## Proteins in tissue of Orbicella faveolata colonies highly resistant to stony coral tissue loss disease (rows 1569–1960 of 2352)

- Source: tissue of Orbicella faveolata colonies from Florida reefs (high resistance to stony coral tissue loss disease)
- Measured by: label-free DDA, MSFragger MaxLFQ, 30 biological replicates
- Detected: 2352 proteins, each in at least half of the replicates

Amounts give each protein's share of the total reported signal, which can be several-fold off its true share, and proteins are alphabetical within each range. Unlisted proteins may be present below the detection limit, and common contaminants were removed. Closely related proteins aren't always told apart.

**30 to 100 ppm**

| Id | Protein name |
| --- | --- |
| ACO24832.1 | small |
| PFX15173.1 | Centrin-3 |
| PFX21665.1 | Ras-related |
| PFX25571.1 | cAMP-dependent |
| PFX28059.1 | Bcl-2-likeous |
| PFX32301.1 | Programmed |
| PFX32974.1 | hypothetical |
| PFX33345.1 |  |
| PFX33844.1 |  |
| PFX34511.1 | Protein |
| PFX35012.1 |  |
| RMX38282.1 | hypothetical |
| RMX39001.1 | hypothetical |
| RMX40341.1 | hypothetical |
| RMX41703.1 | hypothetical |
| RMX42739.1 | hypothetical |
| RMX42923.1 | hypothetical |
| RMX48135.1 | hypothetical |
| RMX56115.1 | hypothetical |
| RMX59941.1 | hypothetical |
| XP_015752715.1 | U6 snRNA-associated Sm-like protein LSm4 |
| XP_015764525.1 | protein-glutamine gamma-glutamyltransferase K-like |
| XP_015771801.1 | methionine aminopeptidase 2-like |
| XP_015772804.1 | LOW QUALITY PROTEIN: beta-glucuronidase-like |
| XP_015779601.1 | 26S proteasome non-ATPase regulatory subunit 14-like |
| XP_020600408.1 | WASH complex subunit 4-like, partial |
| XP_020600789.1 | uncharacterized protein LOC110039949 |
| XP_020600800.1 | transmembrane protease serine 2-like isoform X1 |
| XP_020600845.1 | synaptogyrin-2-like |
| XP_020600873.1 | vacuolar protein sorting-associated protein 45-like |
| XP_020601070.1 | APOBEC1 complementation factor-like isoform X1 |
| XP_020601107.1 | endothelin-converting enzyme homolog |
| XP_020601109.1 | engulfment and cell motility protein 1-like |
| XP_020601121.1 | utrophin-like isoform X1 |
| XP_020601142.1 | dual 3',5'-cyclic-AMP and -GMP phosphodiesterase 11-like |
| XP_020601215.1 | uncharacterized protein LOC110040338 |
| XP_020601271.1 | prefoldin subunit 1-like |
| XP_020601292.1 | long-chain-fatty-acid--CoA ligase 4-like isoform X1 |
| XP_020601318.1 | uncharacterized protein LOC110040421 |
| XP_020601486.1 | uncharacterized protein LOC110040575 |
| XP_020601515.1 | A disintegrin and metalloproteinase with thrombospondin motifs 20-like isoform X1 |
| XP_020601819.1 | calcium-dependent protein kinase C-like |
| XP_020601968.1 | 26S proteasome non-ATPase regulatory subunit 13-like |
| XP_020602000.1 | sodium/potassium-transporting ATPase subunit alpha-1-like isoform X2 |
| XP_020602027.1 | CUB and zona pellucida-like domain-containing protein 1 |
| XP_020602075.1 | disintegrin and metalloproteinase domain-containing protein 10-like |
| XP_020602147.1 | ras-related protein Rap-2b-like |
| XP_020602184.1 | alpha-2-macroglobulin receptor-associated protein-like |
| XP_020602364.1 | uncharacterized protein LOC110041425 |
| XP_020602406.1 | cytochrome P450 3A8-like |
| XP_020602775.1 | fas apoptotic inhibitory molecule 1-like |
| XP_020602897.1 | nuclear pore complex protein Nup93-like |
| XP_020603000.1 | filamin-A-like |
| XP_020603002.1 | EF-hand domain-containing family member C2-like isoform X1 |
| XP_020603051.1 | dnaJ homolog subfamily C member 3-like |
| XP_020603156.1 | threonine--tRNA ligase, cytoplasmic-like |
| XP_020603302.1 | phospholipid scramblase 2-like |
| XP_020603312.1 | methylcrotonoyl-CoA carboxylase beta chain, mitochondrial-like |
| XP_020603350.1 | eukaryotic translation initiation factor 3 subunit A-like |
| XP_020603442.1 | uncharacterized protein LOC110042416 |
| XP_020603471.1 | exportin-1-like |
| XP_020603519.1 | COMM domain-containing protein 1-like isoform X1 |
| XP_020603551.1 | probable serine/threonine-protein kinase drkA |
| XP_020603637.1 | poly(U)-binding-splicing factor PUF60-B-like isoform X1 |
| XP_020603651.1 | uncharacterized protein LOC110042625 |
| XP_020603738.1 | uncharacterized protein LOC110042712 |
| XP_020604122.1 | integrin-linked protein kinase-like |
| XP_020604134.1 | PC3-like endoprotease variant B |
| XP_020604382.1 | ero1-like protein, partial |
| XP_020604457.1 | RNA-binding protein 8A-like |
| XP_020604639.1 | coiled-coil domain-containing protein 22 homolog |
| XP_020604843.1 | UDP-glucose:glycoprotein glucosyltransferase 1-like isoform X1 |
| XP_020605091.1 | uncharacterized protein LOC110043928 |
| XP_020605119.1 | tetraspanin-3-like |
| XP_020605186.1 | 6-phosphofructo-2-kinase/fructose-2,6-bisphosphatase 1-like isoform X1 |
| XP_020605205.1 | uncharacterized protein LOC110044027 isoform X1 |
| XP_020605319.1 | uncharacterized protein LOC110044139 |
| XP_020605332.1 | arrestin domain-containing protein A-like |
| XP_020605374.1 | cytokine receptor-like factor 3 |
| XP_020605383.1 | uncharacterized protein LOC110044216 isoform X1 |
| XP_020605450.1 | dnaJ homolog subfamily C member 13-like |
| XP_020605473.1 | glutathione S-transferase Mu 1-like isoform X3 |
| XP_020605518.1 | Golgi to ER traffic protein 4 homolog |
| XP_020605533.1 | ADAM 17-like protease |
| XP_020605543.1 | CD151 antigen-like |
| XP_020605635.1 | uncharacterized protein LOC110044427 |
| XP_020605639.1 | uncharacterized protein LOC110044430 |
| XP_020605786.1 | cysteine--tRNA ligase, cytoplasmic-like |
| XP_020605840.1 | acetolactate synthase-like protein |
| XP_020605956.1 | ubiquitin-like protein 4A |
| XP_020606005.1 | carnitine O-palmitoyltransferase 2, mitochondrial-like |
| XP_020606058.1 |  |
| XP_020606138.1 | tumor necrosis factor alpha-induced protein 8-like |
| XP_020606167.1 |  |
| XP_020606212.1 | ras-related protein Rab-21-like |
| XP_020606223.1 | protein transport protein Sec31A-like |
| XP_020606363.1 | coadhesin-like, partial |
| XP_020606400.1 | COMM domain-containing protein 8-like |
| XP_020606774.1 | transmembrane protein 43-like |
| XP_020606908.1 | dynactin subunit 1-like |
| XP_020606994.1 | uncharacterized protein LOC110045716 |
| XP_020607067.1 | myoferlin-like |
| XP_020607135.1 | A disintegrin and metalloproteinase with thrombospondin motifs 16-like |
| XP_020607274.1 | uncharacterized protein LOC110045959 |
| XP_020607342.1 | sushi, von Willebrand factor type A, EGF and pentraxin domain-containing protein 1-like |
| XP_020607346.1 | signal recognition particle subunit SRP68-like |
| XP_020607381.1 | eukaryotic translation initiation factor 3 subunit B-like |
| XP_020607411.1 | inactive tyrosine-protein kinase 7-like isoform X1 |
| XP_020607573.1 | RNA-binding protein Musashi homolog 2-like isoform X1 |
| XP_020607622.1 | counting factor 60-like |
| XP_020607756.1 | replication protein A 70 kDa DNA-binding subunit-like |
| XP_020607883.1 | uncharacterized protein LOC110046529 |
| XP_020607951.1 | peptidyl-prolyl cis-trans isomerase D-like |
| XP_020607959.1 | fibrillin-1-like |
| XP_020608017.1 | polycystin-2-like |
| XP_020608022.1 | ubiquitin-conjugating enzyme E2 K-like |
| XP_020608060.1 | histidine--tRNA ligase, cytoplasmic-like |
| XP_020608131.1 | putative FERM domain-containing protein FRMD8P1 |
| XP_020608152.1 | phosphatidylinositol 4,5-bisphosphate 3-kinase catalytic subunit beta isoform-like |
| XP_020608205.1 | cytosol aminopeptidase-like |
| XP_020608391.1 | COP9 signalosome complex subunit 6-like |
| XP_020608551.1 | CUB and peptidase domain-containing protein 2-like, partial |
| XP_020608683.1 | steroid 17-alpha-hydroxylase/17,20 lyase-like |
| XP_020608708.1 | mitotic checkpoint protein BUB3-like |
| XP_020608810.1 | thymocyte nuclear protein 1-like |
| XP_020608824.1 | UPF0577 protein KIAA1324-like homolog isoform X1 |
| XP_020608835.1 | ubiquinone biosynthesis protein COQ9-B, mitochondrial-like |
| XP_020609153.1 | eukaryotic translation initiation factor 4 gamma 3-like isoform X1 |
| XP_020609206.1 | uncharacterized protein LOC110047805 |
| XP_020609336.1 | SRC kinase signaling inhibitor 1-like isoform X1 |
| XP_020609382.1 | ATP-binding cassette sub-family A member 3-like |
| XP_020609384.1 | mitogen-activated protein kinase kinase kinase 3-like |
| XP_020609475.1 | collagen alpha-1(XII) chain-like |
| XP_020609505.1 | soluble calcium-activated nucleotidase 1-like |
| XP_020609779.1 | methionine adenosyltransferase 2 subunit beta-like |
| XP_020609857.1 | nucleoprotein TPR-like isoform X1 |
| XP_020609902.1 | oxygen-dependent coproporphyrinogen-III oxidase-like |
| XP_020609906.1 | N-acetylglucosamine-6-sulfatase-like |
| XP_020609914.1 |  |
| XP_020609999.1 | dipeptidyl peptidase 2-like, partial |
| XP_020610092.1 | uncharacterized protein LOC110048656 |
| XP_020610187.1 | COMM domain-containing protein 4-like |
| XP_020610379.1 | uncharacterized protein LOC110048960 isoform X1 |
| XP_020610441.1 | uricase-like |
| XP_020610450.1 | long-chain fatty acid transport protein 4-like |
| XP_020610644.1 | leukocyte elastase inhibitor-like |
| XP_020610647.1 | rho guanine nucleotide exchange factor 6-like isoform X1 |
| XP_020610732.1 | protocadherin Fat 4-like |
| XP_020610755.1 | dehydrogenase/reductase SDR family member 12-like |
| XP_020610758.1 | toll-interacting protein B-like |
| XP_020610854.1 | splicing factor 3A subunit 3-like |
| XP_020610862.1 | fatty acid amide hydrolase-like |
| XP_020610910.1 | glutathione synthetase-like isoform X1 |
| XP_020610983.1 | ubiquitin-like modifier-activating enzyme 5 |
| XP_020611216.1 | uncharacterized protein LOC110049735 |
| XP_020611554.1 | leucine-rich repeat flightless-interacting protein 2-like |
| XP_020611620.1 | collagen alpha-3(VI) chain-like isoform X1 |
| XP_020611626.1 | uncharacterized protein LOC110050097 isoform X1 |
| XP_020611799.1 | transportin-1-like isoform X2 |
| XP_020611835.1 | neurotrypsin-like |
| XP_020611912.1 | non-specific lipid-transfer protein-like |
| XP_020611969.1 | splicing factor 3B subunit 1-like, partial |
| XP_020612151.1 | nck-associated protein 1 homolog |
| XP_020612502.1 | tetratricopeptide repeat protein 28-like |
| XP_020612661.1 | aspartyl/asparaginyl beta-hydroxylase-like |
| XP_020612698.1 | putative pre-mRNA-splicing factor ATP-dependent RNA helicase PRP1 |
| XP_020612806.1 | signal transducer and activator of transcription 5B-like isoform X1 |
| XP_020613417.1 | FACT complex subunit SPT16-like |
| XP_020613423.1 | casein kinase II subunit alpha-like |
| XP_020613498.1 | calmodulin-beta-like |
| XP_020613621.1 | follistatin-related protein 5-like isoform X1 |
| XP_020613652.1 | beta-adrenergic receptor kinase 2-like |
| XP_020613715.1 | uncharacterized protein LOC110051942 |
| XP_020613777.1 | septin-2-like |
| XP_020613780.1 | tyrosine-protein kinase SRK2-like |
| XP_020613851.1 | brefeldin A-inhibited guanine nucleotide-exchange protein 1-like |
| XP_020613911.1 | plexin domain-containing protein 2-like |
| XP_020614179.1 | uncharacterized protein LOC110052394 |
| XP_020614215.1 | uncharacterized protein LOC110052424 |
| XP_020614224.1 | retinoid-inducible serine carboxypeptidase-like |
| XP_020614364.1 | guanylate-binding protein 6-like |
| XP_020614387.1 | uncharacterized protein LOC110052587 |
| XP_020614539.1 | retinal dehydrogenase 1-like |
| XP_020614621.1 | COP9 signalosome complex subunit 4-like isoform X2 |
| XP_020614742.1 | ubiquitin-like modifier-activating enzyme 6 |
| XP_020614753.1 | uncharacterized protein LOC110052902 |
| XP_020614836.1 | nascent polypeptide-associated complex subunit alpha, muscle-specific form-like isoform X1 |
| XP_020614854.1 | dnaJ homolog subfamily A member 2-like |
| XP_020614867.1 | uncharacterized protein LOC110053019 |
| XP_020614874.1 | sialate O-acetylesterase-like |
| XP_020614990.1 | uncharacterized protein LOC110053143 isoform X1 |
| XP_020615000.1 | aminomethyltransferase, mitochondrial-like |
| XP_020615114.1 | uncharacterized protein LOC110053245 |
| XP_020615278.1 | parkin coregulated gene protein homolog |
| XP_020615342.1 | carboxypeptidase B-like isoform X1 |
| XP_020615433.1 | uncharacterized protein LOC110053534 |
| XP_020615474.1 | uncharacterized protein LOC110053571 |
| XP_020615534.1 | transmembrane protease serine 9-like |
| XP_020615546.1 | thioredoxin-like protein 1 isoform X2 |
| XP_020615633.1 | tropomyosin-1, isoforms 9A/A/B-like |
| XP_020615710.1 | vacuolar protein-sorting-associated protein 36-like |
| XP_020615736.1 | serine/threonine-protein kinase MRCK alpha-like |
| XP_020615890.1 | putative all-trans-retinol 13,14-reductase |
| XP_020615985.1 | carboxypeptidase inhibitor SmCI-like |
| XP_020616131.1 | unconventional myosin-X-like |
| XP_020616293.1 | zinc transporter ZIP12-like isoform X1 |
| XP_020616316.1 | SAP domain-containing ribonucleoprotein-like |
| XP_020616317.1 | vacuolar-sorting protein SNF8-like |
| XP_020616329.1 | NADPH--cytochrome P450 reductase-like |
| XP_020616832.1 | protocadherin Fat 4-like |
| XP_020616929.1 | uncharacterized protein LOC110054900 |
| XP_020617085.1 | phosphatidylinositol 4,5-bisphosphate 5-phosphatase A-like isoform X1 |
| XP_020617185.1 | dihydropyrimidine dehydrogenase |
| XP_020617365.1 | heterochromatin protein 1-like |
| XP_020617470.1 | exocyst complex component 3-like |
| XP_020617693.1 | plasminogen receptor (KT)-like |
| XP_020617701.1 | plasminogen activator inhibitor 1 RNA-binding protein-like isoform X1 |
| XP_020618127.1 | vesicle transport through interaction with t-SNAREs homolog 1B-like |
| XP_020618221.1 | CAAX prenyl protease 1 homolog |
| XP_020618222.1 | RNA-binding protein Nova-1-like isoform X1 |
| XP_020618257.1 | SAFB-like transcription modulator |
| XP_020618277.1 | probable 4-coumarate--CoA ligase 1 |
| XP_020618305.1 | pantetheinase-like |
| XP_020618345.1 | uncharacterized protein LOC110056228 |
| XP_020618387.1 | group XV phospholipase A2-like |
| XP_020618577.1 | chitinase-3-like protein 1 isoform X1 |
| XP_020618625.1 | protein transport protein Sec24C-like |
| XP_020618659.1 | copper-transporting ATPase 2-like isoform X1 |
| XP_020618683.1 | PRA1 family protein 3-like |
| XP_020618730.1 | N-alpha-acetyltransferase 15, NatA auxiliary subunit-like isoform X1 |
| XP_020618801.1 | uncharacterized protein LOC110056625 |
| XP_020618892.1 | disheveled-associated activator of morphogenesis 1-A-like |
| XP_020618994.1 | zinc metalloproteinase nas-15-like |
| XP_020619145.1 | transmembrane protease serine 9-like |
| XP_020619200.1 | alpha-L-fucosidase-like, partial |
| XP_020619259.1 | glycylpeptide N-tetradecanoyltransferase 2-like |
| XP_020619398.1 | plexin-A1-like |
| XP_020619402.1 | kynureninase-like |
| XP_020619460.1 | endoplasmic reticulum aminopeptidase 1-like |
| XP_020619799.1 | EH domain-containing protein 1-like |
| XP_020619822.1 | ATP-binding cassette sub-family E member 1-like |
| XP_020619828.1 | electron transfer flavoprotein-ubiquinone oxidoreductase, mitochondrial-like |
| XP_020620099.1 | uncharacterized protein LOC110057834 |
| XP_020620166.1 | POU domain, class 3, transcription factor 4-like |
| XP_020620226.1 | serine/arginine-rich splicing factor 6-like isoform X1 |
| XP_020620297.1 | splicing factor 3A subunit 1-like |
| XP_020620333.1 | cytosolic acyl coenzyme A thioester hydrolase-like |
| XP_020620340.1 | neuralized-like protein 4 |
| XP_020620416.1 | protein arginine N-methyltransferase 1-like |
| XP_020620563.1 | calcium-regulated heat-stable protein 1-like |
| XP_020620590.1 | epididymal secretory glutathione peroxidase-like |
| XP_020620620.1 | stress response protein nst1-like |
| XP_020620792.1 | apoptotic protease-activating factor 1-like |
| XP_020620896.1 | methionine--tRNA ligase, cytoplasmic-like |
| XP_020620995.1 | cartilage matrix protein-like |
| XP_020621243.1 | huntingtin-interacting protein 1-like |
| XP_020621288.1 | cholinesterase 1-like, partial |
| XP_020621418.1 | uncharacterized protein LOC110059081, partial |
| XP_020621449.1 | cytoplasmic dynein 1 light intermediate chain 2-like |
| XP_020621826.1 | carboxypeptidase B-like |
| XP_020621977.1 | putative glutamate synthase |
| XP_020621991.1 | probable caffeoyl-CoA O-methyltransferase 2 |
| XP_020622136.1 | hydroxyacylglutathione hydrolase, mitochondrial-like |
| XP_020622141.1 | stimulator of interferon genes protein-like isoform X3 |
| XP_020622288.1 | glutamic acid-rich protein-like |
| XP_020622376.1 | uncharacterized protein LOC110059996 |
| XP_020622921.1 | prolyl 4-hydroxylase subunit alpha-2-like |
| XP_020623142.1 | acyl-CoA dehydrogenase family member 11-like |
| XP_020623169.1 | uncharacterized protein LOC110060717 |
| XP_020623302.1 | acetyl-CoA acetyltransferase, mitochondrial-like |
| XP_020623318.1 | afadin-like |
| XP_020623320.1 | lysine--tRNA ligase-like |
| XP_020623333.1 | pyridoxal kinase-like isoform X1 |
| XP_020623524.1 | CAD protein-like |
| XP_020623537.1 | uncharacterized skeletal organic matrix protein 5-like isoform X2 |
| XP_020623764.1 | shootin-1-like |
| XP_020623817.1 | insulin-degrading enzyme-like |
| XP_020624083.1 | uncharacterized protein LOC110061587, partial |
| XP_020624090.1 | serine--pyruvate aminotransferase, mitochondrial-like |
| XP_020624167.1 | eukaryotic translation initiation factor 3 subunit L-like, partial |
| XP_020624286.1 | eukaryotic translation initiation factor 3 subunit M-like isoform X1 |
| XP_020624379.1 | importin-7-like |
| XP_020624437.1 | prolyl endopeptidase-like |
| XP_020624559.1 |  |
| XP_020624587.1 | large proline-rich protein bag6-A-like isoform X1 |
| XP_020624766.1 | uncharacterized protein LOC110062228 |
| XP_020624773.1 | uncharacterized protein LOC110062235 |
| XP_020624785.1 | collagen alpha-2(I) chain-like |
| XP_020624900.1 | splicing regulatory glutamine/lysine-rich protein 1-like isoform X1 |
| XP_020625031.1 | estradiol 17-beta-dehydrogenase 8-like |
| XP_020625051.1 | uncharacterized protein LOC110062465 |
| XP_020625208.1 | NEDD8-conjugating enzyme Ubc12-like |
| XP_020625211.1 | cytoskeleton-associated protein 5-like |
| XP_020625393.1 | nicotinate phosphoribosyltransferase-like |
| XP_020625456.1 | tetratricopeptide repeat protein 38-like |
| XP_020625482.1 | uncharacterized protein LOC110062877 |
| XP_020625525.1 | cilia- and flagella-associated protein 52-like |
| XP_020625547.1 | ubiquitin carboxyl-terminal hydrolase 7-like |
| XP_020625609.1 | protein SEC13 homolog isoform X1 |
| XP_020625639.1 | anoctamin-7-like |
| XP_020625665.1 | polyhomeotic-like protein 1 isoform X1 |
| XP_020625672.1 | epidermal growth factor receptor substrate 15-like 1 isoform X1 |
| XP_020625701.1 | ER membrane protein complex subunit 1-like |
| XP_020625769.1 | uncharacterized protein LOC110063156 |
| XP_020625774.1 | spermine synthase-like |
| XP_020625778.1 | inner nuclear membrane protein Man1-like |
| XP_020625848.1 | multiple C2 and transmembrane domain-containing protein 1-like isoform X1 |
| XP_020625960.1 | nuclear cap-binding protein subunit 1-like isoform X1 |
| XP_020626081.1 | nucleolar protein 58-like |
| XP_020626090.1 | signal recognition particle 54 kDa protein-like |
| XP_020626242.1 | protein SCO1 homolog, mitochondrial-like |
| XP_020626254.1 | GMP synthase [glutamine-hydrolyzing]-like |
| XP_020626330.1 | protein RER1-like |
| XP_020626565.1 | mitochondrial Rho |
| XP_020626621.1 | anoctamin-3-like isoform X2 |
| XP_020626667.1 | inactive tyrosine-protein kinase 7-like isoform X1 |
| XP_020626834.1 | proto-oncogene vav-like |
| XP_020626846.1 | uncharacterized protein LOC110064180 |
| XP_020626847.1 | ubiquitin carboxyl-terminal hydrolase 4-like |
| XP_020626874.1 | tyrosine-protein kinase CSK-like |
| XP_020626889.1 | neurofilament heavy polypeptide-like |
| XP_020626944.1 | MICOS complex subunit Mic60-like |
| XP_020626958.1 | vesicle-trafficking protein SEC22b-like isoform X1 |
| XP_020627055.1 | rRNA 2'-O-methyltransferase fibrillarin-like |
| XP_020627101.1 | 3'(2'),5'-bisphosphate nucleotidase 1-like |
| XP_020627200.1 | phosphatidylinositol 3-kinase regulatory subunit alpha-like isoform X1 |
| XP_020627233.1 | cystathionine gamma-lyase-like |
| XP_020627275.1 | histone-binding protein N1/N2-like |
| XP_020627368.1 | putative helicase mov-10-B.1, partial |
| XP_020627563.1 | integrin beta-1-like, partial |
| XP_020627629.1 |  |
| XP_020627738.1 | tumor necrosis factor ligand superfamily member 10-like |
| XP_020627764.1 | echinoderm microtubule-associated protein-like 6 |
| XP_020627784.1 | xanthine dehydrogenase/oxidase-like isoform X1 |
| XP_020627800.1 | COP9 signalosome complex subunit 2 |
| XP_020627803.1 | alpha-N-acetylgalactosaminidase-like isoform X1 |
| XP_020627913.1 | cytohesin-1-like |
| XP_020628054.1 | uncharacterized protein LOC110065278 |
| XP_020628094.1 | sushi, von Willebrand factor type A, EGF and pentraxin domain-containing protein 1-like |
| XP_020628175.1 | tauropine dehydrogenase-like |
| XP_020628279.1 | uncharacterized protein LOC110065474 |
| XP_020628297.1 | argininosuccinate lyase-like |
| XP_020628357.1 | protein-glutamine gamma-glutamyltransferase K-like |
| XP_020628577.1 | WASH complex subunit 2-like isoform X1 |
| XP_020628670.1 | 2,4-dienoyl-CoA reductase, mitochondrial-like |
| XP_020628700.1 | uncharacterized protein LOC110065875 |
| XP_020628884.1 | C3 and PZP-like alpha-2-macroglobulin domain-containing protein 8 isoform X1 |
| XP_020628905.1 | mucosa-associated lymphoid tissue lymphoma translocation protein 1 homolog |
| XP_020628925.1 | uncharacterized protein LOC110066066 |
| XP_020629030.1 | uncharacterized protein LOC110066166 |
| XP_020629085.1 | aldehyde dehydrogenase family 16 member A1-like |
| XP_020629362.1 | transmembrane 9 superfamily member 4-like isoform X1 |
| XP_020629620.1 | uncharacterized protein LOC110066719 |
| XP_020629744.1 | dual specificity mitogen-activated protein kinase kinase 1-like |
| XP_020629763.1 | neuferricin-like |
| XP_020629898.1 | optineurin-like |
| XP_020629999.1 | phosphatidylinositol 5-phosphate 4-kinase type-2 alpha-like |
| XP_020630111.1 | torsin-1A-like |
| XP_020630383.1 | uncharacterized protein LOC110067396 |
| XP_020630525.1 | caspase-3-like |
| XP_020630566.1 | ras-related protein Rab-8B-like |
| XP_020630635.1 | rho-associated protein kinase 2-like |
| XP_020630650.1 | neurocalcin homolog |
| XP_020630660.1 | uncharacterized protein LOC110067648 |
| XP_020630668.1 | protein DEK-like |
| XP_020630738.1 | probable inactive 1-aminocyclopropane-1-carboxylate synthase-like protein 2 |
| XP_020631016.1 | UDP-N-acetylhexosamine pyrophosphorylase-like |
| XP_020631030.1 | uncharacterized protein LOC110068010 |
| XP_020631316.1 | NAD-dependent deacetylase sir2A-like |
| XP_020631332.1 | uncharacterized protein LOC110068292 |
| XP_020631553.1 | uncharacterized protein LOC110068516 |
| XP_020631556.1 | uncharacterized protein LOC110068518 |
| XP_020631711.1 | uncharacterized protein LOC110068642 |
| XP_020631977.1 | ribose-phosphate pyrophosphokinase 2-like |
| XP_020631979.1 | C-Jun-amino-terminal kinase-interacting protein 4-like |
| XP_020631996.1 | biliverdin reductase A-like |
| XP_020631998.1 | angiopoietin-1 receptor-like |
| XP_020632005.1 | mitogen-activated protein kinase 14-like |
| XP_020632153.1 | uncharacterized protein LOC110069047 |
| XP_020632252.1 | synaptosomal-associated protein 25-like |
| XP_020632381.1 | lissencephaly-1 homolog |
| XP_020632450.1 | WASH complex subunit 5-like |
| XP_020632585.1 | NFX1-type zinc finger-containing protein 1-like |
| XP_020632591.1 | apoptosis-inducing factor 2-like isoform X1 |
| XP_020632933.1 | ADP-ribosylation factor-binding protein |
| XP_022798128.1 | eukaryotic translation initiation factor 3 subunit E |
| XP_027043789.1 | dystrophin-like isoform X2 |
| XP_027052968.1 | eukaryotic translation initiation factor 3 subunit C-like |
| XP_029182781.1 | ras-related |
| XP_029187124.1 | dystrophin-like isoform X1 |
| XP_029187504.1 | uncharacterized protein LOC114954952 |
| XP_029203616.1 | alpha-actinin-1-like |